**Transformer-2 protein homolog alpha (Tra2a) in Mus musculus (entries 1 to 181 of 362)**

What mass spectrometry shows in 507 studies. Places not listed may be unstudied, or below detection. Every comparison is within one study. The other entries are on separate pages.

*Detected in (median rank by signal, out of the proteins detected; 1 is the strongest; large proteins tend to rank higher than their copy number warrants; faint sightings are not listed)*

  orthotopic ovarian tumor [rank 94 of 930 (1 study)]
  Hepa 1-6 cells [rank 650 of 6100 (2 studies, 400 to 910)]
  type II pneumocytes [rank 400 of 1600 (1 study)]
  forebrain excitatory neurons [rank 680 of 4700 (1 study)]
  small cell lung cancer cells [rank 780 of 5700 (1 study)]
  rod photoreceptors [rank 390 of 1100 (1 study)]
  primary myoblasts [rank 850 of 5000 (2 studies, 660 to 1000)]
  neuroblastoma tumor [rank 1100 of 8200 (2 studies, 900 to 1300)]
  activated CD4+ T cells [rank 850 of 4600 (2 studies, 820 to 880)]
  dentate gyrus granule cell layer [rank 770 of 3700 (1 study)]
  kidney medullary cells [rank 870 of 4200 (1 study)]
  astrocytes [rank 1100 of 6800 (2 studies, 630 to 1600)]
  posterior presomitic mesoderm [rank 1200 of 7400 (1 study)]
  pluripotent stem cells [rank 1100 of 7000 (1 study)]
  Neuro-2a cells [rank 1000 of 5200 (4 studies, 580 to 1200)]
  pancreatic cancer organoids [rank 1000 of 5100 (1 study)]
  cerebral microvessels [rank 680 of 2300 (1 study)]
  pancreatic epithelial cells [rank 1100 of 5400 (1 study)]
  anterior presomitic mesoderm [rank 1300 of 7500 (1 study)]
  hepatoma cells [rank 1400 of 8600 (1 study)]
  hematopoietic progenitor cells [rank 1200 of 6600 (1 study)]
  somites [rank 1300 of 7500 (1 study)]
  γδT17 cells [rank 1200 of 6100 (1 study)]
  cancer-associated fibroblasts [rank 1200 of 5500 (1 study)]
  iKras PDAC cells [rank 1200 of 5100 (1 study)]
  granulosa cells [rank 930 of 3200 (1 study)]
  GT1-7 cells [rank 1100 of 4200 (1 study)]
  J774A.1 cells [rank 1300 of 5900 (1 study)]
  CD8+ T cells [rank 1400 of 6500 (15 studies, middle half 1000 to 2000)]
  head [rank 1300 of 5800 (1 study)]
  cortical cultures [rank 910 of 2700 (2 studies, 260 to 1600)]
  Y1 cells [rank 1000 of 3400 (1 study)]
  neural retina [rank 1400 of 6200 (2 studies, 730 to 2100)]
  retina [rank 1200 of 4400 (13 studies, middle half 1000 to 1400)]
  T cells [rank 1400 of 6100 (3 studies, 1200 to 1500)]
  AML12 cells [rank 1200 of 4100 (3 studies, 1200 to 2100)]
  muscle stem cells [rank 1400 of 5900 (2 studies, 1100 to 1700)]
  pancreatic islets [rank 1600 of 7200 (4 studies, 1400 to 2800)]
  hematopoietic stem cells [rank 1300 of 5100 (2 studies, 1000 to 1600)]
  EpH4 cells [rank 800 of 1800 (1 study)]
  lung tumor [rank 1300 of 5000 (2 studies, 1200 to 1500)]
  intestinal epithelial cells [rank 1600 of 7300 (1 study)]
  cone photoreceptors [rank 640 of 1100 (1 study)]
  leukemia stem cells [rank 1500 of 6100 (2 studies, 1200 to 1800)]
  induced regulatory T cells [rank 1200 of 3800 (1 study)]
  LM3 cells [rank 1500 of 5800 (1 study)]
  MIN6 cells [rank 1500 of 5600 (2 studies, 1400 to 1500)]
  IMG microglial cells [rank 1800 of 7700 (2 studies, 1600 to 1900)]
  hippocampal CA pyramidal cell layer [rank 1200 of 3800 (1 study)]
  blastocyst [rank 1300 of 4300 (4 studies, 420 to 1800)]
  bone marrow pro/pre-B cells [rank 1300 of 4200 (1 study)]
  Hoxb8-derived neutrophils [rank 1300 of 3900 (1 study)]
  tail tendon [rank 990 of 2300 (1 study)]
  intestinal crypts [rank 1300 of 3800 (2 studies, 900 to 1600)]
  CD4+ T cells [rank 1700 of 7100 (7 studies, 950 to 3400)]
  cortical neurons [rank 1600 of 5800 (6 studies, 1300 to 4300)]
  CT26 cells [rank 960 of 2100 (1 study)]
  Hoxb8 progenitor cells [rank 1400 of 4800 (1 study)]
  brain endothelial cells [rank 1700 of 6400 (2 studies, 1600 to 1800)]
  cortical cultures (Mus musculus with Human alphaherpesvirus 1) [rank 1400 of 4100 (1 study)]
  primary neurons [rank 2000 of 9200 (1 study)]
  lung tumor-derived cells [rank 910 of 1800 (1 study)]
  microglia [rank 1600 of 6000 (9 studies, middle half 1200 to 2400)]
  naive CD4+ T cells [rank 1300 of 3800 (3 studies, 590 to 1600)]
  embryo [rank 1600 of 5700 (1 study)]
  Paneth cells (Mus musculus with Salmonella enterica) [rank 1500 of 4600 (1 study)]
  fibroblasts [rank 1700 of 6400 (2 studies, 1700 to 1800)]
  spinal cord macrophages [rank 2000 of 8400 (1 study)]
  CLU177 cells [rank 1400 of 4100 (1 study)]
  mIMCD-3 cells [rank 1600 of 5100 (2 studies, 750 to 2400)]
  pancreatic cancer cells [rank 1900 of 7100 (1 study)]
  MH22a cells [rank 1800 of 6300 (1 study)]
  morula [rank 1500 of 4300 (2 studies, 940 to 2100)]
  Paneth cells [rank 1500 of 4600 (1 study)]
  cerebellum [rank 1800 of 6300 (6 studies, 700 to 2800)]
  spleen T cells [rank 1300 of 3300 (1 study)]
  round spermatids [rank 1800 of 6100 (2 studies, 1200 to 2400)]
  neural stem cells [rank 1500 of 4000 (3 studies, 980 to 1600)]
  MEF cells [rank 1700 of 5100 (1 study)]
  blood myeloid cells [rank 1900 of 6000 (1 study)]
  Th2 cells [rank 2100 of 7200 (2 studies, 1500 to 2700)]
  mammary tumor cells [rank 1300 of 2800 (2 studies, 780 to 1800)]
  embryonic fibroblasts [rank 1700 of 4800 (26 studies, middle half 1300 to 2200)]
  thymus [rank 2200 of 7900 (2 studies, 2000 to 2400)]
  bone marrow [rank 2200 of 7600 (2 studies, 2000 to 2300)]
  immortalized bone marrow-derived macrophages [rank 1600 of 4400 (5 studies, 1100 to 3000)]
  embryonic stem cells [rank 1700 of 4900 (24 studies, middle half 1100 to 2100)]
  bone marrow neutrophils [rank 1600 of 4000 (3 studies, 770 to 2100)]
  pre-B cells [rank 1400 of 3000 (2 studies, 700 to 2000)]
  neural progenitor cells [rank 1700 of 4600 (2 studies, 1400 to 2000)]
  NIH-3T3 cells [rank 1700 of 4600 (8 studies, middle half 1200 to 2400)]
  splenic red pulp macrophages [rank 2000 of 6400 (1 study)]
  gastruloids [rank 1800 of 5000 (1 study)]
  cardiac outflow tract [rank 2000 of 6200 (1 study)]
  lymph node fibroblastic reticular cells [rank 1400 of 2800 (1 study)]
  Pfa1 embryonic fibroblasts [rank 1100 of 1900 (1 study)]
  oocytes [rank 1800 of 4800 (2 studies, 1400 to 2200)]
  spinal cord stem cell cultures [rank 1900 of 4900 (1 study)]
  3T3-L1 adipocytes [rank 1500 of 3000 (1 study)]
  lineage-negative bone marrow cells [rank 1700 of 4000 (1 study)]
  cortical GFP-negative cells [rank 1700 of 3900 (2 studies, 1500 to 1900)]
  activated B cells [rank 2400 of 7800 (2 studies, 1900 to 2800)]
  skin fibroblasts [rank 2000 of 5400 (1 study)]
  intestinal organoids [rank 2000 of 5300 (2 studies, 1600 to 2400)]
  colon epithelial cells [rank 1900 of 4700 (3 studies, 1500 to 4500)]
  peritoneal macrophages [rank 2300 of 6800 (1 study)]
  cytotoxic T cells [rank 2300 of 6600 (5 studies, 1300 to 2700)]
  bEnd.3 cells [rank 2000 of 5300 (2 studies, 1900 to 2100)]
  nucleus pulposus [rank 1800 of 4300 (1 study)]
  CGR8 cells [rank 2200 of 6000 (1 study)]
  marginal zone B cells [rank 2000 of 4900 (1 study)]
  cortical thymic epithelial cells [rank 1500 of 2900 (1 study)]
  splenic marginal zone B cells [rank 2000 of 4900 (1 study)]
  femur [rank 2200 of 6200 (1 study)]
  cultured microglia [rank 2400 of 7000 (1 study)]
  neocortex [rank 2000 of 5100 (1 study)]
  fetal liver HSPCs [rank 1700 of 3800 (1 study)]
  small intestine epithelium [rank 1900 of 4200 (2 studies, 1800 to 1900)]
  muscle satellite cells [rank 1500 of 2700 (1 study)]
  preCFU-E bone marrow progenitors [rank 1900 of 4400 (1 study)]
  stomach [rank 2500 of 7700 (3 studies, 2400 to 4900)]
  glomerulus [rank 2500 of 7200 (2 studies, 2400 to 2600)]
  C2C12 cells [rank 2300 of 6100 (2 studies, 2200 to 2300)]
  cortical neurons (Mus musculus with West Nile virus) [rank 2000 of 4800 (1 study)]
  RAW264.7 cells [rank 2100 of 5100 (4 studies, 410 to 2200)]
  spleen B cells [rank 2300 of 5900 (2 studies, 1800 to 2700)]
  jejunum [rank 2200 of 5400 (3 studies, 1500 to 3500)]
  pelvis [rank 2300 of 6100 (1 study)]
  lymph node T cells [rank 2500 of 7000 (1 study)]
  calvarial osteoblasts [rank 2100 of 4800 (1 study)]
  spleen [rank 2600 of 7500 (9 studies, middle half 1600 to 2900)]
  forearm bone [rank 2400 of 6400 (1 study)]
  lung [rank 2400 of 6500 (12 studies, middle half 2200 to 2500)]
  preMegE bone marrow progenitors [rank 2000 of 4200 (1 study)]
  thoracic aorta [rank 2700 of 7900 (1 study)]
  lung neutrophils [rank 2000 of 4200 (1 study)]
  osteoclasts [rank 1800 of 3400 (1 study)]
  B16 cells [rank 2300 of 5600 (1 study)]
  pulmonary artery smooth muscle cells [rank 1500 of 2200 (1 study)]
  B cells [rank 2100 of 4700 (2 studies)]
  spermatogonia [rank 2400 of 5900 (2 studies, 1600 to 3200)]
  NSC-34 cells [rank 2500 of 6300 (1 study)]
  ovary [rank 2600 of 6900 (2 studies, 1700 to 3500)]
  spinal cord [rank 2300 of 5400 (2 studies, 1800 to 2800)]
  testis [rank 2700 of 7200 (5 studies, 2300 to 4900)]
  intestine [rank 2800 of 7800 (2 studies, 2700 to 3000)]
  bone marrow inflammatory monocytes [rank 2600 of 6700 (1 study)]
  hippocampus [rank 2300 of 5000 (21 studies, middle half 2200 to 3100)]
  lung fibroblasts [rank 2700 of 7100 (1 study)]
  NCU10K cells [rank 2000 of 3600 (1 study)]
  forebrain [rank 2900 of 7600 (1 study)]
  blood progenitor cells [rank 3000 of 8300 (1 study)]
  heart [rank 2400 of 5200 (6 studies, 1700 to 4400)]
  tenocytes [rank 2700 of 6200 (1 study)]
  BV-2 cells [rank 2700 of 6200 (3 studies, 2100 to 3700)]
  podocytes [rank 2500 of 5500 (2 studies, 2500 to 2600)]
  bone marrow monocytes [rank 2200 of 4100 (1 study)]
  blood basophils [rank 2100 of 3700 (1 study)]
  cerebral cortex [rank 2800 of 6600 (9 studies, middle half 2200 to 3100)]
  Ba/F3 cells [rank 2300 of 4300 (2 studies, 1900 to 2700)]
  hepatocytes [rank 2800 of 6600 (3 studies, 1200 to 4000)]
  macrophages [rank 2600 of 5500 (2 studies, 2200 to 3000)]
  bone marrow-derived macrophages [rank 2800 of 6200 (7 studies, 1200 to 3400)]
  subcutaneous white adipose tissue [rank 2900 of 6900 (2 studies, 2200 to 3600)]
  naive CD8+ T cells [rank 2400 of 4700 (2 studies, 1900 to 2900)]
  cardiomyocytes [rank 2600 of 5500 (1 study)]
  activated splenocytes [rank 2500 of 5000 (1 study)]
  alveolar type 2 cells [rank 2200 of 3700 (1 study)]
  spermatocytes [rank 3000 of 7000 (1 study)]
  C2C12 myotubes [rank 2600 of 5400 (2 studies, 1600 to 3600)]
  MutuDC cells [rank 2900 of 6400 (1 study)]
  hypothalamus [rank 3000 of 6700 (4 studies, 2400 to 3500)]
  gastric epithelial cells [rank 2400 of 4400 (1 study)]
  immortalized macrophages [rank 2600 of 4900 (1 study)]
  BMA3.1A7 cells [rank 2700 of 5500 (1 study)]
  AML cells [rank 2800 of 5600 (1 study)]
  hippocampal neurons [rank 3200 of 7300 (2 studies, 3100 to 3200)]
  skeletal muscle [rank 3000 of 6500 (3 studies, 2100 to 4900)]
  calvaria [rank 2500 of 4600 (1 study)]
  reprogrammed hepatocytes [rank 2400 of 3800 (1 study)]
  pancreas [rank 3300 of 7400 (2 studies, 2800 to 3800)]